**ARSA (Arylsulfatase A) in Sus scrofa**

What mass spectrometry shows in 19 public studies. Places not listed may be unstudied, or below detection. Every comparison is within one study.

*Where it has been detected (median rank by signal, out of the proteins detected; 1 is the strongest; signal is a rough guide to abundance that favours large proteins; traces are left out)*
sperm | #34 of 1800 (1 study)
sperm | #38 of 1700 (1 study)
pituitary gland | #1000 of 6400 (1 study)
endometrium | #1500 of 5100 (1 study)
heart | #1100 of 2400 (1 study)
fermented sausage (Sus scrofa with Lactococcus lactis) | #1000 of 1900 (1 study)
lung | #1900 of 6100 (1 study)
liver | #1900 of 5600 (1 study)
pancreas | #2100 of 6500 (2 studies, 1900 to 2300)
pancreatic ductal organoids | #2600 of 8300 (1 study)
lung | #2100 of 4600 (1 study)
airway leukocytes | #1600 of 2400 (1 study)
longissimus dorsi muscle | #2400 of 5100 (1 study)
heart left ventricle | #2100 of 3500 (1 study)
jejunum | #2100 of 3500 (1 study)
cerebral cortex | #3000 of 4600 (1 study)
anterior pituitary cells | #3700 of 6400 (1 study)
caudate nucleus | #3400 of 5100 (1 study)

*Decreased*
backfat of Ningxiang barrow pigs | 360 days vs 60 days of age | 1.4x (n=3)